**Myt1, Myelin transcription factor 1 in Rattus norvegicus**

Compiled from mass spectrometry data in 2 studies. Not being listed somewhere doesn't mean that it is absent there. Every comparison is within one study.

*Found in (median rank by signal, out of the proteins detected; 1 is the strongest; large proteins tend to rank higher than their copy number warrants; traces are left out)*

- INS-1E cells; #3300 of 10000 (1 study)
- INS-1 cells; #3300 of 5000 (1 study)

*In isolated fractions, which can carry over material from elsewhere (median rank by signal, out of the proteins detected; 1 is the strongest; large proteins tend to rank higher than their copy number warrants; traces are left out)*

- INS-1E cells, nucleus; #1300 of 9300 (1 study)
- INS-1E cells, membranes; #2000 of 9300 (1 study)

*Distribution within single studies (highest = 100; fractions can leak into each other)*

- fractions of INS-1E cells: nucleus 100, membranes 40, whole 19, cytoplasm 2

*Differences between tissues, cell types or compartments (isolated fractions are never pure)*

- cytoplasm vs total lysate — Rattus norvegicus INS-1E cells — 9x lower (n=3)
- membrane fraction vs total lysate — Rattus norvegicus INS-1E cells — 1.6x higher (n=3)
- nucleus vs total lysate — Rattus norvegicus INS-1E cells — 4.9x higher (n=3)